Slfn9, Schlafen family member 9, Mus musculus [B1ARD6]

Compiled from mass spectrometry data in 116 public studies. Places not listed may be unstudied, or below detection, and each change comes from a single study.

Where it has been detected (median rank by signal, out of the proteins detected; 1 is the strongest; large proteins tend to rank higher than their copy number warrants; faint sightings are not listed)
- Hepa 1-6 cells  rank 930 of 7800 (1 study)
- ML-1 cells  rank 1100 of 7000 (1 study)
- B16-F10 cells  rank 1400 of 7400 (1 study)
- N9 microglia  rank 1400 of 6300 (1 study)
- muscle satellite cells  rank 970 of 2700 (1 study)
- embryo head  rank 1600 of 7400 (1 study)
- fibroblasts  rank 1400 of 4800 (1 study)
- CLU177 cells  rank 1300 of 4100 (1 study)
- MH22a cells  rank 1700 of 6300 (1 study)
- intestinal organoids  rank 1500 of 4600 (1 study)
- NIH-3T3 cells  rank 2000 of 6800 (3 studies, 650 to 2500)
- blood progenitor cells  rank 2200 of 8300 (1 study)
- neocortex  rank 2000 of 5100 (1 study)
- AML cells  rank 2100 of 5600 (1 study)
- posterior presomitic mesoderm  rank 2500 of 7400 (1 study)
- anterior presomitic mesoderm  rank 2600 of 7500 (1 study)
- embryonic fibroblasts  rank 2500 of 6600 (12 studies, middle half 1300 to 3300)
- muscle stem cells  rank 2600 of 6900 (1 study)
- colon  rank 2700 of 7500 (5 studies, 1500 to 5300)
- somites  rank 2700 of 7500 (1 study)
- E0771 cells  rank 2500 of 6000 (1 study)
- bone marrow-derived macrophages  rank 2600 of 6400 (4 studies, 1800 to 3900)
- bone marrow monocytes  rank 2100 of 4100 (1 study)
- Pfa1 cells  rank 2100 of 4100 (1 study)
- bone marrow inflammatory monocytes  rank 2700 of 6700 (1 study)
- Pfa1 embryonic fibroblasts  rank 1800 of 2800 (1 study)
- pancreatic epithelial cells  rank 2600 of 5400 (1 study)
- hepatoma cells  rank 3300 of 8600 (1 study)
- lung adenocarcinoma cells  rank 2700 of 5500 (1 study)
- mIMCD-3 cells  rank 2500 of 4700 (1 study)
- pluripotent stem cells  rank 3100 of 7000 (1 study)
- Ba/F3 cells  rank 2800 of 5300 (2 studies, 2400 to 3300)
- embryonic stem cells  rank 3300 of 7200 (5 studies, 3000 to 5000)
- J774A.1 cells  rank 3100 of 5900 (1 study)
- cytotoxic T cells  rank 3400 of 6700 (4 studies, 3000 to 3600)
- RAW264.7 cells  rank 2900 of 4900 (1 study)
- preMegE bone marrow progenitors  rank 2700 of 4200 (1 study)
- T cells  rank 3500 of 6800 (2 studies, 2900 to 4200)
- spinal cord stem cell cultures  rank 3800 of 7700 (1 study)
- thymus  rank 3900 of 8000 (1 study)
- lung tumor  rank 3300 of 5500 (1 study)
- Th2 cells  rank 3700 of 7200 (2 studies, 3300 to 4200)
- MEF cells  rank 3200 of 5100 (1 study)
- tenocytes  rank 3700 of 6200 (1 study)
- immortalized macrophages  rank 3300 of 4900 (1 study)
- spinal cord macrophages  rank 4400 of 8400 (1 study)
- BMA3.1A7 cells  rank 3600 of 5500 (1 study)
- CD8+ T cells  rank 4200 of 7400 (6 studies, 1400 to 5500)
- small intestine  rank 3800 of 6000 (2 studies, 2900 to 4700)
- cortical astrocytes  rank 4000 of 6500 (1 study)
- bone marrow  rank 4300 of 7600 (2 studies, 3300 to 5300)
- iKras PDAC cells  rank 3500 of 5100 (1 study)
- immortalized bone marrow-derived macrophages  rank 4000 of 6300 (1 study)
- ileum  rank 3900 of 6100 (1 study)
- cardiac outflow tract  rank 4000 of 6200 (1 study)
- intestinal epithelial cells  rank 4400 of 7300 (1 study)
- lymph node T cells  rank 4400 of 7000 (1 study)
- MutuDC cells  rank 4200 of 6400 (1 study)
- LM3 cells  rank 4000 of 5800 (1 study)
- primary myoblasts  rank 4100 of 6000 (1 study)
- BV-2 cells  rank 4500 of 7100 (2 studies, 4100 to 4800)
- large intestine  rank 4500 of 7300 (1 study)
- colon epithelium (Mus musculus with Citrobacter rodentium)  rank 4300 of 6300 (1 study)
- CD4+ T cells  rank 4700 of 7400 (2 studies, 4600 to 4800)
- B cells  rank 4800 of 7500 (1 study)
- intestine  rank 5400 of 8000 (1 study)
- IMG microglial cells  rank 5300 of 7700 (2 studies, 5000 to 5500)
- ovary  rank 5400 of 7900 (1 study)

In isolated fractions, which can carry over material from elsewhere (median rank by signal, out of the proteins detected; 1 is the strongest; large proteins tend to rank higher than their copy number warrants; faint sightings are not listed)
- brain endothelial cells, extracellular vesicles  rank 310 of 4900 (1 study)

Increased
- anti-CD40 (40 h) vs naive, in B cells purified from lymph nodes of adult C57BL/6 mice: quantified only in CD40 (n=3)
- anti-CD40 + IL-4 (40 h) vs naive, in B cells purified from lymph nodes of adult C57BL/6 mice: quantified only in CD40 + IL-4 (n=3)
- anti-IgM + anti-CD40 (40 h) vs naive, in B cells purified from lymph nodes of adult C57BL/6 mice: quantified only in IgM + CD40 (n=3)
- anti-IgM + anti-CD40 + IL-4 (40 h) vs naive, in B cells purified from lymph nodes of adult C57BL/6 mice: quantified only in IgM + CD40 + IL-4 (n=3)
- anti-IgM + IL-4 (40 h) vs naive, in B cells purified from lymph nodes of adult C57BL/6 mice: quantified only in IgM + IL-4 (n=3)
- LPS (10 ng/ml, 24 h) vs untreated, in bone marrow-derived macrophages differentiated in vitro with M-CSF from C57BL/6J mice: 2.6-fold (n=4)
- Spg11 knockout vs wild type, both after LPS priming and intracellular LPS, in 20,000×g organelle pellet of bone marrow-derived macrophages from mice: 1.6-fold (n=4)
- 4 weeks vs 1 week of age, in brain of C57BL/6J mice: 4.7-fold (n=9)
- interferon gamma vs untreated, in cultured Kras-driven mouse cancer cells (PMXS vector control line): 1.3-fold (n=3)
- CD3/CD28 stimulation for 48 h vs not stimulated, Foxk1 knockout, in CD8+ T cells from wild-type mice: 1.8-fold (n=4)
- DSS colitis day 10 vs healthy, in decellularized extracellular matrix of colon from mice: 1.7-fold (n=5)
- wild-type C. rodentium-attached cells (6 dpi) vs uninfected, in EpCAM+ colonic epithelial cells sorted from distal colon of C57BL/6 mice: 1.6-fold (n=3)
- CRM12 C. rodentium-attached cells (6 dpi) vs uninfected, in EpCAM+ colonic epithelial cells sorted from distal colon of C57BL/6 mice: 1.7-fold (n=3)
- Clpp knockout vs control, both with non-targeting siRNA, in immortalized mouse embryonic fibroblasts: 2.3-fold (n=3)
- Clpp knockout plus Lonp1 knockdown vs control, in immortalized mouse embryonic fibroblasts: 1.9-fold (n=3)
- 48 h of epiblast-like cell induction vs untreated, in mouse embryonic stem cells (E14TG2a) differentiated towards epiblast-like cells: 2.9-fold (n=4)
- epiblast-like cells (48 h differentiation) vs naive embryonic stem cells, both wild type, in epiblast-like cells differentiated for 48 h from mouse J1 embryonic stem cells vs naive mouse J1 embryonic stem cells cultured in 2i/LIF: 2.2-fold (n=3)
- LPS (24 h) vs untreated, in wild type cells, in immortalized adult-derived mouse microglial (IMG) cells: 1.7-fold (n=3)
- Pam3CSK4 priming then transfected Kdo2-lipid A vs untreated, in immortalized bone-marrow-derived macrophages from mice: 2.4-fold (n=3)
- LPS (24 h) vs untreated, in MARCKS knockout cells, in immortalized mouse macrophages with CRISPR MARCKS knockout: 2-fold (n=3)
- wild-type Citrobacter rodentium infection vs uninfected, in intestinal epithelial cells isolated from the colon of mice: 1.9-fold (n=2)
- ethanol vs untreated, in wild-type cells, in mouse kidney medullary (KM) cells: quantified only in WT EtOH (n=3)
- HCC recurrence vs no recurrence, in distant normal liver tissue of mice with hepatocellular carcinoma: quantified only in Recurrent (n=7)
- poly(I:C) (10 µg/ml, 24 h) vs untrained, in macrophages differentiated in culture from mouse Hoxb8 progenitors with M-CSF: 2.4-fold (n=4)
- CpG vs mock, in MutuDC dendritic cell line from mouse: 2.1-fold (n=3)
- siRNA knockdown vs negative control siRNA, in cultured NG2-positive pericytes from mouse skin: 3.1-fold (n=3)
- RANKL vs no RANKL, both with M-CSF and arginine, in preosteoclasts derived from mouse bone marrow cells cultured with M-CSF: 2-fold (n=4)

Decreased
- TLR9 ligand added vs none, in Rock1 knockout B cells stimulated with anti-IgM and anti-CD40, in splenic CD23+ B cells from mice, purified and stimulated in vitro: 1.4-fold (n=4)
- LPS plus dexamethasone vs LPS alone (24 h), in bone marrow-derived macrophages differentiated in vitro with M-CSF from C57BL/6J mice: 8.1-fold (n=4)
- C. rodentium-attached vs non-attached cells, wild-type infection at 6 dpi, in EpCAM+ colonic epithelial cells sorted from distal colon of C57BL/6 mice: 1.9-fold (n=3)
- C. rodentium-attached vs non-attached cells, CRM12 infection at 6 dpi, in EpCAM+ colonic epithelial cells sorted from distal colon of C57BL/6 mice: 1.4-fold (n=3)
- serum/LIF steady state vs 2iL ground state, in mouse E14Tg2a embryonic stem cells: 5.6-fold (n=3)
- 2iL to serum/LIF for 1 day vs 2iL, in mouse E14Tg2a embryonic stem cells: 2.7-fold (n=3)
- 2iL to serum/LIF for 7 days vs 2iL, in mouse E14Tg2a embryonic stem cells: 2.6-fold (n=3)
- PD0325901 only (CHIR99021 withdrawn) for 3 days vs 2iL, in mouse E14Tg2a embryonic stem cells: 1.7-fold (n=3)
- Kdm5b knockout pool vs wild type, both with LPS for 24 h, in immortalized adult-derived mouse microglial (IMG) cells: 1.6-fold (n=3)
- differentiated enterocyte-like state (Wnt inhibition with IWP-2) vs crypt-like state (Wnt stimulation with CHIR99021), in mini-gut organoids grown from mouse Lgr5+ intestinal stem cells in Matrigel: 5.7-fold (n=3)
- differentiated (Wnt inhibition, IWP-2) vs crypt-like (Wnt stimulation, CHIR99021), in mini-gut organoids grown in Matrigel from mouse Lgr5+ intestinal stem cells: 5.4-fold (n=3)
- IL-4 vs untreated, in cultured primary mouse mast cells: quantified only in untreated (n=4)
- IgE and IL-4 vs untreated, in cultured primary mouse mast cells: quantified only in untreated (n=4)
- IL-4 and IL-33 vs untreated, in cultured primary mouse mast cells: 1.8-fold (n=4)
- IgE, IL-4 and IL-33 vs untreated, in cultured primary mouse mast cells: 2.2-fold (n=4)
- osmotic stress (sucrose 450 mosm/L, 24 h) vs control medium, both mock transfected, in mouse embryonic fibroblast (MEF) cells: 2-fold (n=5)
- osmotic stress (sucrose 450 mosm/L, 24 h) vs control medium, both Bpgm knockdown, in mouse embryonic fibroblast (MEF) cells: 2.1-fold (n=5)
- E15.5 vs E14, in neocortex lysate of CD-1 mice: 1.7-fold (n=3)
- 4 weeks vs 1 week of age, in spleen of C57BL/6J mice: 3.7-fold (n=10)
- fluvastatin pre-treatment vs none, both LPS + IL-4 in cholesterol-free medium, in splenic B cells from adult C57BL/6J mice: 2.8-fold (n=4)

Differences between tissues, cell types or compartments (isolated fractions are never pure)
- nucleus vs cytosol, in mouse neural stem cells: 1.8-fold lower (n=4)